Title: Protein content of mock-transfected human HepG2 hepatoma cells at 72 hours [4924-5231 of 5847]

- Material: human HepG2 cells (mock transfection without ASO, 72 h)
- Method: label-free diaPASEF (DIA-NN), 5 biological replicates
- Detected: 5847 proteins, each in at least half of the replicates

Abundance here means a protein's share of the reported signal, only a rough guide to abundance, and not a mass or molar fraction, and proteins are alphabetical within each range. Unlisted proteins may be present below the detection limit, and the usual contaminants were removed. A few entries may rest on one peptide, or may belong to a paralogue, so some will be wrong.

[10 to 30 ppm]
ABCB11 [O95342]; ACBD6 [Q9BR61]; ACOX3 [O15254]; ADA [P00813]; ADSS1 [Q8N142]; AEBP2 [Q6ZN18]; AFG2B [Q9BVQ7]; AGAP3 [Q96P47]; AGO2 [Q9UKV8]; ALG10B [Q5I7T1]; ALG6 [Q9Y672]; ANAPC10 [Q9UM13]; ANKRD52 [Q8NB46]; APOBEC3F [Q8IUX4]; APP [P05067]; APTX [Q7Z2E3]; ARHGEF12 [Q9NZN5]; ARMC10 [Q8N2F6]; AS3MT [Q9HBK9]; ASB9 [Q96DX5].
ATF7 [P17544]; ATP6V0D2 [Q8N8Y2]; ATRN [O75882]; ATRX [P46100]; AVEN [Q9NQS1]; BCAP29 [Q9UHQ4]; BCL2L13 [Q9BXK5]; BET1 [O15155]; BICD2 [Q8TD16]; BIRC3 [Q13489]; BOLA3 [Q53S33]; BRAT1 [Q6PJG6]; BUB1B [O60566]; C1orf52 [Q8N6N3]; C6orf120 [Q7Z4R8]; CA13 [Q8N1Q1]; CARNMT1 [Q8N4J0]; CAVIN2 [O95810]; CCDC174 [Q6PII3]; CCDC32 [Q9BV29].
CCNA2 [P20248]; CCNT1 [O60563]; CD276 [Q5ZPR3]; CDC26 [Q8NHZ8]; CDKN2A [P42771]; CHAF1B [Q13112]; CHCHD4 [Q8N4Q1]; CHD7 [Q9P2D1]; CHKA [P35790]; CHMP2A [O43633]; CIP2A [Q8TCG1]; CKS2 [P33552]; CLN3 [Q13286]; CNNM2 [Q9H8M5]; CNOT11 [Q9UKZ1]; COA1 [Q9GZY4]; COCH [O43405]; COMMD1 [Q8N668]; COMMD8 [Q9NX08]; COX16 [Q9P0S2].
CRLF3 [Q8IUI8]; CTAGE3P [Q8IX95]; CTNNAL1 [Q9UBT7]; CUSTOS [Q96C57]; CUX1 [P39880]; CWC25 [Q9NXE8]; DAPK3 [O43293]; DCP2 [Q8IU60]; DDHD2 [O94830]; DEGS1 [O15121]; DGCR8 [Q8WYQ5]; DNAJC1 [Q96KC8]; DOCK4 [Q8N1I0]; DOCK5 [Q9H7D0]; DUSP6 [Q16828]; DVL2 [O14641]; EIF2AK3 [Q9NZJ5]; EMC9 [Q9Y3B6]; EPB41L4B [Q9H329]; FAM120B [Q96EK7].
FAM169A [Q9Y6X4]; FAM171A1 [Q5VUB5]; FAM234A [Q9H0X4]; FAM83D [Q9H4H8]; FAM83H [Q6ZRV2]; FARP2 [O94887]; FBXL6 [Q8N531]; FCHSD2 [O94868]; FECH [P22830]; FLVCR1 [Q9Y5Y0]; FRAS1 [Q86XX4]; FXYD2 [P54710]; GBA1 [P04062]; GDPD1 [Q8N9F7]; GINS1 [Q14691]; GIPC2 [Q8TF65]; GLE1 [Q53GS7]; GLYCTK [Q8IVS8]; GNG10 [P50151]; GON7 [Q9BXV9].
GPAT4 [Q86UL3]; GPATCH11 [Q8N954]; GSTCD [Q8NEC7]; GTPBP3 [Q969Y2]; GXYLT1 [Q4G148]; HAUS4 [Q9H6D7]; HELZ2 [Q9BYK8]; HERC4 [Q5GLZ8]; HIF1AN [Q9NWT6]; HIGD2A [Q9BW72]; HMG20A [Q9NP66]; HPF1 [Q9NWY4]; HPS6 [Q86YV9]; HUS1 [O60921]; IFRD1 [O00458]; IL1RN [P18510]; INTS12 [Q96CB8]; INTS14 [Q96SY0]; INTS5 [Q6P9B9]; IRF3 [Q14653].
ITM2C [Q9NQX7]; IVNS1ABP [Q9Y6Y0]; KAT7 [O95251]; KCTD14 [Q9BQ13]; KRI1 [Q8N9T8]; L2HGDH [Q9H9P8]; LLPH [Q9BRT6]; LMBR1L [Q6UX01]; LMCD1 [Q9NZU5]; LPCAT4 [Q643R3]; LRRC41 [Q15345]; LRSAM1 [Q6UWE0]; MACO1 [Q8N5G2]; MAP7D2 [Q96T17]; MAPK8 [P45983]; MBD2 [Q9UBB5]; MDK [P21741]; MED12 [Q93074]; MED21 [Q13503]; MED27 [Q6P2C8].
MFSD1 [Q9H3U5]; MGRN1 [O60291]; Mgu [P10746]; MID1IP1 [Q9NPA3]; MINDY3 [Q9H8M7]; MKLN1 [Q9UL63]; MLLT1 [Q03111]; MLX [Q9UH92]; MMGT1 [Q8N4V1]; MRM2 [Q9UI43]; MRPL32 [Q9BYC8]; MRPS18A [Q9NVS2]; MRTFB [Q9ULH7]; MTMR1 [Q13613]; MTRES1 [Q9P0P8]; MXRA7 [P84157]; MYO1F [O00160]; NAA16 [Q6N069]; NAF1 [Q96HR8]; NCAPD3 [P42695].
NCOR1 [O75376]; NDE1 [Q9NXR1]; NDUFV3 [P56181]; NEDD4 [P46934]; NEK7 [Q8TDX7]; NFAT5 [O94916]; NFKB2 [Q00653]; NIPBL [Q6KC79]; NMRAL1 [Q9HBL8]; NR2F6 [P10588]; NUB1 [Q9Y5A7]; NUFIP1 [Q9UHK0]; OGFOD3 [Q6PK18]; ORC1 [Q13415]; OXSM [Q9NWU1]; PALM2AKAP2 [Q9Y2D5]; PANK2 [Q9BZ23]; PAXBP1 [Q9Y5B6]; PAXIP1 [Q6ZW49]; PCF11 [O94913].
PCSK9 [Q8NBP7]; PDCD2 [Q16342]; PDE4DIP [Q5VU43]; PDLIM3 [Q53GG5]; PHACTR4 [Q8IZ21]; PHF8 [Q9UPP1]; PHLDB2 [Q86SQ0]; PIAS1 [O75925]; PIGBOS1 [A0A0B4J2F0]; PLPP6 [Q8IY26]; PLXNA1 [Q9UIW2]; PMF1 [Q6P1K2]; PMS1 [P54277]; POLA2 [Q14181]; POLE [Q07864]; POLR2J [P52435]; PON3 [Q15166]; PPP1R21 [Q6ZMI0]; PPP2R2B [Q00005]; PRCC [Q92733].
PROS1 [P07225]; PRPF39 [Q86UA1]; PRXL2B [Q8TBF2]; PSENEN [Q9NZ42]; PSMB9 [P28065]; PTAR1 [Q7Z6K3]; PTPMT1 [Q8WUK0]; PTPRG [P23470]; RAD54L2 [Q9Y4B4]; RAPH1 [Q70E73]; RBFOX3 [A6NFN3]; RBPJ [Q06330]; RECQL5 [O94762]; RIMOC1 [A6NDU8]; RINT1 [Q6NUQ1]; RIOK2 [Q9BVS4]; RMC1 [Q96DM3]; RNASEH1 [O60930]; RNF149 [Q8NC42]; RPS6KA4 [O75676].
RXRA [P19793]; RXRB [P28702]; SDCBP [O00560]; SDE2 [Q6IQ49]; SDHD [O14521]; SELENOF [O60613]; SESN2 [P58004]; SETX [Q7Z333]; SIAE [Q9HAT2]; SIRPA [P78324]; SKP2 [Q13309]; SLC20A2 [Q08357]; SLC4A2 [P04920]; SLMAP [Q14BN4]; SMARCD3 [Q6STE5]; SMIM11 [P58511]; SMIM26 [A0A096LP01]; SNRNP48 [Q6IEG0]; SNX15 [Q9NRS6]; SNX18 [Q96RF0].
SNX8 [Q9Y5X2]; SP3 [Q02447]; SPAG1 [Q07617]; SPAG5 [Q96R06]; SPIN3 [Q5JUX0]; SRFBP1 [Q8NEF9]; SRGAP2B [P0DMP2]; STK38L [Q9Y2H1]; SYNRG [Q9UMZ2]; TAF10 [Q12962]; TAF5L [O75529]; TAF6 [P49848]; TAOK1 [Q7L7X3]; TASOR [Q9UK61]; TAX1BP1 [Q86VP1]; TBPL1 [P62380]; TBPL2 [Q6SJ96]; TCIRG1 [Q13488]; TDP1 [Q9NUW8]; TEAD4 [Q15561].
TEFM [Q96QE5]; TEX2 [Q8IWB9]; TIMM29 [Q9BSF4]; TIMMDC1 [Q9NPL8]; TJAP1 [Q5JTD0]; TK1 [P04183]; TMEM222 [Q9H0R3]; TMEM70 [Q9BUB7]; TMF1 [P82094]; TOMM40L [Q969M1]; TOP3B [O95985]; TRAPPC5 [Q8IUR0]; TRAPPC6B [Q86SZ2]; TRMT13 [Q9NUP7]; TRMU [O75648]; TSC2 [P49815]; TSC22D1 [Q15714]; TSKU [Q8WUA8]; TTC13 [Q8NBP0]; TTI1 [O43156].
TXNDC15 [Q96J42]; UBAP1 [Q9NZ09]; UBE2A [P49459]; UBE2B [P63146]; UBE2G1 [P62253]; UBE2S [Q16763]; UBL7 [Q96S82]; UEVLD [Q8IX04]; UQCC5 [Q8WVI0]; URI1 [O94763]; USP28 [Q96RU2]; USP4 [Q13107]; VMA22 [Q96NT0]; VPS18 [Q9P253]; VPS37B [Q9H9H4]; WAC [Q9BTA9]; WASF1 [Q92558]; WASHC3 [Q9Y3C0]; WDCP [Q9H6R7]; WDR45 [Q9Y484].
WDR81 [Q562E7]; WRAP53 [Q9BUR4]; ZBED1 [O96006]; ZC3H4 [Q9UPT8]; ZFAND6 [Q6FIF0]; ZMYM4 [Q5VZL5]; ZNF512B [Q96KM6]; ZNF787 [Q6DD87].